# APZ42_034296 (10 kDa heat shock protein, mitochondrial), Daphnia magna [A0A0P5Q1P8]

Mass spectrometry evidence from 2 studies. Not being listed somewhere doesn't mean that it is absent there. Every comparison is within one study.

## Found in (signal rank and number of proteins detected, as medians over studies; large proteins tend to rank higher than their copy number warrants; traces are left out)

* gut | rank 250 of 5000 (1 study)
* whole body | rank 240 of 4400 (1 study)
* whole organism | rank 540 of 2300 (1 study)